Title: non-specific serine/threonine protein kinase (Tc00.1047053507541.30) in Trypanosoma cruzi [Q4CSP0]

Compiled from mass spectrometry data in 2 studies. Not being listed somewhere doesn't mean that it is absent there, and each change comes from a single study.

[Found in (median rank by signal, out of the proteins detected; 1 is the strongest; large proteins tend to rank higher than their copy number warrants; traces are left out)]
- epimastigotes [#4100 of 7500 (1 study)]

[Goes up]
- Trypanosoma cruzi Sylvio X10 metacyclic trypomastigotes purified from culture vs Trypanosoma cruzi Sylvio X10 epimastigotes from axenic culture; metacyclic trypomastigotes vs epimastigotes: 1.4x (n=4)

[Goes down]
- Trypanosoma cruzi Sylvio X10 cell culture-derived trypomastigotes from infected H9-C2 cardiomyocyte cultures vs Trypanosoma cruzi Sylvio X10 epimastigotes from axenic culture; cell-derived trypomastigotes vs epimastigotes: 1.9x (n=4)